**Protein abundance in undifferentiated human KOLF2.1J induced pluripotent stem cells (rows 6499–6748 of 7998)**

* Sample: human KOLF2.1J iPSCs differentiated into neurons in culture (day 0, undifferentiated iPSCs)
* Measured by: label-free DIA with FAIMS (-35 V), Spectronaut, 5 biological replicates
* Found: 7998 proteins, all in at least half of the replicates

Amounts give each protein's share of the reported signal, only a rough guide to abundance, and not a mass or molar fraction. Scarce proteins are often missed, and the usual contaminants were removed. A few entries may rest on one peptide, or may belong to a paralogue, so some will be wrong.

| rank | symbol | protein id | abundance (ppm) | found in |
| --- | --- | --- | --- | --- |
| 6499 | CALCOCO1 | Q9P1Z2 | 6.8 | 5/5 |
| 6500 | HDHD3 | Q9BSH5 | 6.8 | 4/5 |
| 6501 | CELSR2 | Q9HCU4 | 6.8 | 5/5 |
| 6502 | ZIC3 | O60481 | 6.8 | 5/5 |
| 6503 | GSTM3 | P21266 | 6.8 | 5/5 |
| 6504 | HDAC4 | P56524 | 6.8 | 5/5 |
| 6505 | BARD1 | Q99728 | 6.8 | 5/5 |
| 6506 | ENTPD6 | O75354 | 6.8 | 5/5 |
| 6507 | SCARF2 | Q96GP6 | 6.8 | 5/5 |
| 6508 | CA8 | P35219 | 6.8 | 4/5 |
| 6509 | CTDSPL | O15194 | 6.8 | 5/5 |
| 6510 | DNAJC25 | Q9H1X3 | 6.8 | 5/5 |
| 6511 | MORC4 | Q8TE76 | 6.8 | 4/5 |
| 6512 | SCN9A | Q15858 | 6.8 | 4/5 |
| 6513 | BORCS5 | Q969J3 | 6.8 | 5/5 |
| 6514 | ZNF587B | E7ETH6 | 6.8 | 4/5 |
| 6515 | SLC25A26 | Q70HW3 | 6.8 | 5/5 |
| 6516 | ZNF93 | P35789 | 6.8 | 5/5 |
| 6517 | ELFN1 | P0C7U0 | 6.8 | 5/5 |
| 6518 | ITFG1 | Q8TB96 | 6.8 | 5/5 |
| 6519 | LOXL2 | Q9Y4K0 | 6.8 | 5/5 |
| 6520 | GDAP2 | Q9NXN4 | 6.8 | 5/5 |
| 6521 | ZNF330 | Q9Y3S2 | 6.8 | 5/5 |
| 6522 | TNFRSF10B | O14763 | 6.8 | 5/5 |
| 6523 | RASA3 | Q14644 | 6.8 | 5/5 |
| 6524 | DHX35 | Q9H5Z1 | 6.7 | 5/5 |
| 6525 | ADAM9 | Q13443 | 6.7 | 5/5 |
| 6526 | FAM110A | Q9BQ89 | 6.7 | 5/5 |
| 6527 | CCDC71 | Q8IV32 | 6.7 | 4/5 |
| 6528 | TADA2A | O75478 | 6.7 | 5/5 |
| 6529 | PTEN | P60484 | 6.7 | 4/5 |
| 6530 | MYL7 | C9JEG4 | 6.7 | 5/5 |
| 6531 | ETFDH | Q16134 | 6.7 | 5/5 |
| 6532 | MVP | Q14764 | 6.7 | 5/5 |
| 6533 | LSM11 | P83369 | 6.7 | 4/5 |
| 6534 | PPT2 | A0A0G2JH76 | 6.7 | 5/5 |
| 6535 | HAUS4 | Q9H6D7 | 6.7 | 5/5 |
| 6536 | BORCS6 | Q96GS4 | 6.7 | 5/5 |
| 6537 | ZNF101 | Q8IZC7 | 6.7 | 5/5 |
| 6538 | ARHGAP27 | Q6ZUM4 | 6.7 | 5/5 |
| 6539 | IRS1 | P35568 | 6.7 | 5/5 |
| 6540 | LIN7C | Q9NUP9 | 6.7 | 5/5 |
| 6541 | MED19 | A0JLT2 | 6.7 | 5/5 |
| 6542 | CACUL1 | Q86Y37 | 6.7 | 5/5 |
| 6543 | RNF187 | Q5TA31 | 6.7 | 5/5 |
| 6544 | TUBB4B | P68371 | 6.7 | 5/5 |
| 6545 | ZNF114 | Q8NC26 | 6.7 | 5/5 |
| 6546 | RPS6KC1 | Q96S38 | 6.7 | 5/5 |
| 6547 | COP1 | Q8NHY2 | 6.7 | 5/5 |
| 6548 | IPPK | Q9H8X2 | 6.7 | 5/5 |
| 6549 | CHST6 | Q9GZX3 | 6.7 | 5/5 |
| 6550 | CD55 | P08174 | 6.7 | 5/5 |
| 6551 | FAN1 | Q9Y2M0 | 6.7 | 5/5 |
| 6552 | AKT2 | P31751 | 6.6 | 4/5 |
| 6553 | ITGA7 | Q13683 | 6.6 | 5/5 |
| 6554 | RBPMS | Q93062 | 6.6 | 5/5 |
| 6555 | SLC25A32 | Q9H2D1 | 6.6 | 5/5 |
| 6556 | EEF1AKMT1 | Q8WVE0 | 6.6 | 5/5 |
| 6557 | VTI1A | Q96AJ9 | 6.6 | 5/5 |
| 6558 | IFT140 | Q96RY7 | 6.6 | 5/5 |
| 6559 | SH3RF1 | Q7Z6J0 | 6.6 | 5/5 |
| 6560 | SUN2 | Q9UH99 | 6.6 | 5/5 |
| 6561 | PANX1 | Q96RD7 | 6.6 | 5/5 |
| 6562 | NOL4L | A0A087X0N3 | 6.6 | 5/5 |
| 6563 | ROR2 | Q01974 | 6.6 | 5/5 |
| 6564 | ZNFX1 | Q9P2E3 | 6.6 | 5/5 |
| 6565 | CDAN1 | Q8IWY9 | 6.6 | 5/5 |
| 6566 | TIGD2 | Q4W5G0 | 6.6 | 5/5 |
| 6567 | GGT7 | Q9UJ14 | 6.6 | 5/5 |
| 6568 | RABEP1 | Q15276 | 6.6 | 5/5 |
| 6569 | NUAK1 | O60285 | 6.6 | 5/5 |
| 6570 | WFIKKN1 | Q96NZ8 | 6.5 | 5/5 |
| 6571 | ELF1 | P32519 | 6.5 | 5/5 |
| 6572 | ZNF766 | Q5HY98 | 6.5 | 5/5 |
| 6573 | FRMD5 | Q7Z6J6 | 6.5 | 5/5 |
| 6574 | LAMTOR1 | Q6IAA8 | 6.5 | 5/5 |
| 6575 | TTLL4 | Q14679 | 6.5 | 5/5 |
| 6576 | PURA | Q00577 | 6.5 | 5/5 |
| 6577 | PRAG1 | Q86YV5 | 6.5 | 5/5 |
| 6578 | EFNB2 | P52799 | 6.5 | 5/5 |
| 6579 | FANCF | Q9NPI8 | 6.5 | 5/5 |
| 6580 | ABTB3 | A6QL63 | 6.5 | 5/5 |
| 6581 | PDGFRB | P09619 | 6.5 | 5/5 |
| 6582 | ASB1 | Q9Y576 | 6.5 | 5/5 |
| 6583 | MTMR7 | Q9Y216 | 6.5 | 5/5 |
| 6584 | RENBP | P51606 | 6.5 | 5/5 |
| 6585 | NHSL1 | Q5SYE7 | 6.5 | 5/5 |
| 6586 | PPCDC | Q96CD2 | 6.5 | 4/5 |
| 6587 | ZNF317 | Q96PQ6 | 6.5 | 5/5 |
| 6588 | NAPEPLD | Q6IQ20 | 6.5 | 5/5 |
| 6589 | CIAO3 | Q9H6Q4 | 6.5 | 5/5 |
| 6590 | BGN | P21810 | 6.4 | 5/5 |
| 6591 | SVIL | O95425 | 6.4 | 5/5 |
| 6592 | IGLON5 | A6NGN9 | 6.4 | 5/5 |
| 6593 | FBXW11 | Q9UKB1 | 6.4 | 5/5 |
| 6594 | PIGQ | Q9BRB3 | 6.4 | 5/5 |
| 6595 | HASPIN | Q8TF76 | 6.4 | 5/5 |
| 6596 | MMS22L | Q6ZRQ5 | 6.4 | 5/5 |
| 6597 | OBI1 | Q5W0B1 | 6.4 | 5/5 |
| 6598 | SLC25A25 | Q6KCM7 | 6.4 | 5/5 |
| 6599 | ZNF185 | H0Y704 | 6.4 | 5/5 |
| 6600 | PPP1R13L | Q8WUF5 | 6.4 | 5/5 |
| 6601 | BBS1 | Q8NFJ9 | 6.4 | 5/5 |
| 6602 | ACOT11 | Q8WXI4 | 6.4 | 5/5 |
| 6603 | E2F6 | O75461 | 6.4 | 5/5 |
| 6604 | PCGF1 | Q9BSM1 | 6.4 | 5/5 |
| 6605 | MRPS12 | O15235 | 6.4 | 5/5 |
| 6606 | FHIP1A | Q05DH4 | 6.4 | 5/5 |
| 6607 | PEX16 | Q9Y5Y5 | 6.4 | 5/5 |
| 6608 | ZWINT | O95229 | 6.4 | 5/5 |
| 6609 | TPRG1L | Q5T0D9 | 6.4 | 5/5 |
| 6610 | B3GLCT | Q6Y288 | 6.3 | 5/5 |
| 6611 | ATAD5 | Q96QE3 | 6.3 | 5/5 |
| 6612 | SH3GL2 | Q99962 | 6.3 | 4/5 |
| 6613 | C2CD3 | Q4AC94 | 6.3 | 5/5 |
| 6614 | ENOSF1 | Q7L5Y1 | 6.3 | 5/5 |
| 6615 | ZFAND3 | Q9H8U3 | 6.3 | 5/5 |
| 6616 | ZSCAN21 | Q9Y5A6 | 6.3 | 5/5 |
| 6617 | TLE5 | Q08117 | 6.3 | 3/5 |
| 6618 | NF2 | P35240 | 6.3 | 5/5 |
| 6619 | KIAA0586 | Q9BVV6 | 6.3 | 5/5 |
| 6620 | POLL | Q9UGP5 | 6.3 | 5/5 |
| 6621 | ERVMER34-1 | Q9H9K5 | 6.3 | 5/5 |
| 6622 | LZTS2 | Q9BRK4 | 6.3 | 5/5 |
| 6623 | JADE2 | Q9NQC1 | 6.3 | 5/5 |
| 6624 | ASXL2 | Q76L83 | 6.3 | 5/5 |
| 6625 | SESN3 | P58005 | 6.3 | 5/5 |
| 6626 | RNF126 | Q9BV68 | 6.3 | 4/5 |
| 6627 | MYORG | Q6NSJ0 | 6.3 | 5/5 |
| 6628 | PPP1R11 | O60927 | 6.3 | 5/5 |
| 6629 | ECEL1 | O95672 | 6.3 | 4/5 |
| 6630 | EPN1 | Q9Y6I3 | 6.2 | 5/5 |
| 6631 | CTNNAL1 | Q9UBT7 | 6.2 | 5/5 |
| 6632 | WWC2 | Q6AWC2 | 6.2 | 5/5 |
| 6633 | USP40 | Q9NVE5 | 6.2 | 5/5 |
| 6634 | KCTD18 | Q6PI47 | 6.2 | 4/5 |
| 6635 | LCORL | Q8N3X6 | 6.2 | 5/5 |
| 6636 | FN3KRP | Q9HA64 | 6.2 | 5/5 |
| 6637 | GDAP1L1 | Q96MZ0 | 6.2 | 5/5 |
| 6638 | MAST2 | Q6P0Q8 | 6.2 | 5/5 |
| 6639 | ZNF580 | Q9UK33 | 6.2 | 5/5 |
| 6640 | MAPK8IP1 | Q9UQF2 | 6.2 | 5/5 |
| 6641 | HPSE | Q9Y251 | 6.2 | 5/5 |
| 6642 | TRNAU1AP | Q9NX07 | 6.2 | 5/5 |
| 6643 | PHYHD1 | Q5SRE7 | 6.2 | 5/5 |
| 6644 | SEMA6B | Q9H3T3 | 6.2 | 5/5 |
| 6645 | CUL7 | Q14999 | 6.2 | 5/5 |
| 6646 | SNAP29 | O95721 | 6.2 | 5/5 |
| 6647 | RAB33B | Q9H082 | 6.2 | 5/5 |
| 6648 | DCHS1 | Q96JQ0 | 6.2 | 5/5 |
| 6649 | KIFAP3 | Q92845 | 6.2 | 5/5 |
| 6650 | FBXL20 | Q96IG2 | 6.2 | 5/5 |
| 6651 | VIL1 | P09327 | 6.2 | 5/5 |
| 6652 | FGD5 | Q6ZNL6 | 6.2 | 5/5 |
| 6653 | S100PBP | Q96BU1 | 6.1 | 5/5 |
| 6654 | MET | P08581 | 6.1 | 5/5 |
| 6655 | USP54 | Q70EL1 | 6.1 | 5/5 |
| 6656 | SNCA | P37840 | 6.1 | 5/5 |
| 6657 | ABL2 | P42684 | 6.1 | 5/5 |
| 6658 | TBC1D1 | Q86TI0 | 6.1 | 4/5 |
| 6659 | RTN4RL2 | Q86UN3 | 6.1 | 5/5 |
| 6660 | RMI1 | Q9H9A7 | 6.1 | 5/5 |
| 6661 | AFTPH | Q6ULP2 | 6.1 | 5/5 |
| 6662 | CPT1C | Q8TCG5 | 6.1 | 5/5 |
| 6663 | CLMN | Q96JQ2 | 6.1 | 5/5 |
| 6664 | ULK3 | Q6PHR2 | 6.1 | 5/5 |
| 6665 | PER1 | O15534 | 6.1 | 5/5 |
| 6666 | UBE2J2 | Q8N2K1 | 6.1 | 5/5 |
| 6667 | WWP1 | Q9H0M0 | 6.1 | 5/5 |
| 6668 | MAPK8IP3 | Q9UPT6 | 6.1 | 5/5 |
| 6669 | RMI2 | Q96E14 | 6.1 | 3/5 |
| 6670 | A0A3B3ITR4 | A0A3B3ITR4 | 6.1 | 5/5 |
| 6671 | ZNF134 | P52741 | 6.1 | 5/5 |
| 6672 | NFATC4 | Q14934 | 6.1 | 5/5 |
| 6673 | ATP9A | O75110 | 6.1 | 4/5 |
| 6674 | TRUB2 | O95900 | 6.1 | 5/5 |
| 6675 | EML2 | O95834 | 6.1 | 5/5 |
| 6676 | ITGA1 | P56199 | 6.1 | 5/5 |
| 6677 | SNTA1 | Q13424 | 6.1 | 5/5 |
| 6678 | GPSM1 | A0A0A0MSK4 | 6.1 | 5/5 |
| 6679 | ATP5ME | P56385 | 6.1 | 5/5 |
| 6680 | SELENOS | Q9BQE4 | 6.1 | 5/5 |
| 6681 | PRKAR1B | P31321 | 6.1 | 5/5 |
| 6682 | FAM171A1 | Q5VUB5 | 6.1 | 5/5 |
| 6683 | SASS6 | Q6UVJ0 | 6.1 | 5/5 |
| 6684 | ACSF3 | Q4G176 | 6.1 | 5/5 |
| 6685 | KIF1C | O43896 | 6.1 | 5/5 |
| 6686 | PGBD5 | Q8N414 | 6.1 | 4/5 |
| 6687 | MUL1 | Q969V5 | 6.1 | 5/5 |
| 6688 | OXR1 | Q8N573 | 6.1 | 5/5 |
| 6689 | STX2 | P32856 | 6.1 | 5/5 |
| 6690 | CHPF2 | Q9P2E5 | 6.1 | 5/5 |
| 6691 | KCTD3 | Q9Y597 | 6 | 5/5 |
| 6692 | CLDN10 | P78369 | 6 | 3/5 |
| 6693 | WIPF3 | A6NGB9 | 6 | 5/5 |
| 6694 | AMPD3 | Q01432 | 6 | 5/5 |
| 6695 | ACADS | P16219 | 6 | 5/5 |
| 6696 | FUT1 | P19526 | 6 | 5/5 |
| 6697 | UNK | Q9C0B0 | 6 | 5/5 |
| 6698 | LRRC28 | Q86X40 | 6 | 5/5 |
| 6699 | NGRN | Q9NPE2 | 6 | 5/5 |
| 6700 | KLHDC3 | Q9BQ90 | 6 | 5/5 |
| 6701 | CLDND1 | A0A0R4J2F2 | 6 | 5/5 |
| 6702 | FOXL2 | P58012 | 6 | 5/5 |
| 6703 | SENP1 | Q9P0U3 | 6 | 5/5 |
| 6704 | NCS1 | P62166 | 6 | 5/5 |
| 6705 | ZNF562 | Q6V9R5 | 6 | 5/5 |
| 6706 | FUT8 | Q9BYC5 | 6 | 5/5 |
| 6707 | WDTC1 | Q8N5D0 | 6 | 5/5 |
| 6708 | KIF18A | Q8NI77 | 6 | 5/5 |
| 6709 | RUSC1 | Q9BVN2 | 6 | 5/5 |
| 6710 | U3KQP1 | U3KQP1 | 6 | 5/5 |
| 6711 | PGGHG | Q32M88 | 6 | 5/5 |
| 6712 | RAB24 | Q969Q5 | 6 | 5/5 |
| 6713 | RNF10 | Q8N5U6 | 6 | 5/5 |
| 6714 | METTL26 | Q96S19 | 6 | 5/5 |
| 6715 | KIAA1549 | Q9HCM3 | 5.9 | 5/5 |
| 6716 | PIGK | Q92643 | 5.9 | 5/5 |
| 6717 | GUK1 | Q16774 | 5.9 | 5/5 |
| 6718 | CENPVL3 | A0A0U1RRI6 | 5.9 | 5/5 |
| 6719 | SLC31A1 | O15431 | 5.9 | 5/5 |
| 6720 | THBS2 | P35442 | 5.9 | 5/5 |
| 6721 | RIMS2 | A0A590UJL1 | 5.9 | 5/5 |
| 6722 | FBN2 | P35556 | 5.9 | 5/5 |
| 6723 | STK36 | Q9NRP7 | 5.9 | 5/5 |
| 6724 | RBL1 | P28749 | 5.9 | 5/5 |
| 6725 | HIGD2A | Q9BW72 | 5.9 | 5/5 |
| 6726 | FUCA2 | Q9BTY2 | 5.9 | 5/5 |
| 6727 | NEK3 | P51956 | 5.9 | 5/5 |
| 6728 | MIEF2 | Q96C03 | 5.9 | 5/5 |
| 6729 | PHACTR2 | O75167 | 5.9 | 5/5 |
| 6730 | DENND4B | O75064 | 5.9 | 5/5 |
| 6731 | SLC35B2 | Q8TB61 | 5.9 | 5/5 |
| 6732 | PPP2R5B | Q15173 | 5.9 | 5/5 |
| 6733 | VPS13C | Q709C8 | 5.9 | 5/5 |
| 6734 | LGR4 | Q9BXB1 | 5.9 | 5/5 |
| 6735 | C2CD2 | Q9Y426 | 5.9 | 5/5 |
| 6736 | AKR1C2 | P52895 | 5.9 | 5/5 |
| 6737 | PCDHA12 | Q9UN75 | 5.9 | 5/5 |
| 6738 | GID4 | Q8IVV7 | 5.9 | 5/5 |
| 6739 | VPS52 | Q8N1B4 | 5.9 | 5/5 |
| 6740 | COL1A2 | P08123 | 5.8 | 5/5 |
| 6741 | NAV3 | Q8IVL0 | 5.8 | 5/5 |
| 6742 | TMPPE | Q6ZT21 | 5.8 | 5/5 |
| 6743 | FASTK | Q14296 | 5.8 | 5/5 |
| 6744 | TMEM9 | Q9P0T7 | 5.8 | 5/5 |
| 6745 | PPIP5K1 | Q6PFW1 | 5.8 | 5/5 |
| 6746 | ZIK1 | Q3SY52 | 5.8 | 5/5 |
| 6747 | RNF145 | Q96MT1 | 5.8 | 5/5 |
| 6748 | XYLB | O75191 | 5.8 | 4/5 |